# Zp1 (Zona pellucida sperm-binding protein 1) in Mus musculus

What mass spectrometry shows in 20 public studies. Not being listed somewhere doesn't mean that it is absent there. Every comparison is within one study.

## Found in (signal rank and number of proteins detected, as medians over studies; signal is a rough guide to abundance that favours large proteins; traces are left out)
- MII oocytes — #28 of 3800 (4 studies, 23 to 1200)
- late 2-cell embryo — #34 of 5200 (2 studies, 27 to 41)
- late 1-cell embryo — #38 of 5200 (2 studies, 29 to 47)
- 8-cell embryo — #70 of 3300 (2 studies, 42 to 97)
- blastocyst — #72 of 3100 (4 studies, 13 to 180)
- 4-cell embryo — #160 of 2000 (3 studies, 35 to 1300)
- germinal vesicle oocytes — #240 of 3800 (2 studies, 83 to 410)
- oocytes — #180 of 2000 (7 studies, 18 to 2700)
- oocytes and preimplantation embryos — #320 of 2600 (1 study)
- morula — #420 of 2400 (4 studies, 30 to 760)
- mini-oocytes — #840 of 6000 (1 study)
- full-grown oocytes — #640 of 3200 (2 studies, 450 to 820)
- ovary — #1200 of 6900 (2 studies, 420 to 1900)
- metaphase II oocytes — #630 of 1600 (1 study)
- 2-cell embryo — #840 of 1800 (2 studies, 720 to 970)
- 1-cell embryo — #950 of 2000 (2 studies, 400 to 1500)

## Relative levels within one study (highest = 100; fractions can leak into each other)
- blastocyst 100, 1-cell embryo 31, germinal vesicle oocytes 16, metaphase II oocytes 8, down to 2-cell embryo 5
- paw skin 100

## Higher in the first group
- morula vs 8-cell embryo — mouse oocytes and pre-implantation embryos, zona pellucida removed — quantified only in Morula (n=2)
- postnatal day 5 vs day 2 — oocytes isolated from mouse ovaries — 34× (n=6)
- postnatal day 10 vs day 5 — oocytes isolated from mouse ovaries — 1.6× (n=6)

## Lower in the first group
- zona pellucida removed vs with zona pellucida — metaphase II oocytes of mice — 38× (n=3)
- metaphase I vs germinal vesicle stage — fully grown oocytes of adult mice — 2.5× (n=2)